## quiC1 3-dehydroshikimate dehydratase, Pseudomonas putida

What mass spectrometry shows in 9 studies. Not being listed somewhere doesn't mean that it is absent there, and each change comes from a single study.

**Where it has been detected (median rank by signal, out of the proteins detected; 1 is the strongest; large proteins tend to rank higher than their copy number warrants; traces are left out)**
- cultured cells — no. 1200 of 2000 (9 studies, middle half 990 to 1300)

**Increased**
- Pseudomonas putida KT2440 wild-type strain cultures | acetate vs glucose as carbon source | 6.7x (n=3)
- Pseudomonas putida KT2440 engineered strain 2595 | 48 h vs 8 h in deepwell plates | 1.6x (n=3)
- Pseudomonas putida KT2440 engineered strain 2595 | 24 h vs 8 h in tubes | 2.1x (n=3)
- Pseudomonas putida KT2440 engineered strain 2595 | 48 h vs 8 h in tubes | 2.7x (n=3)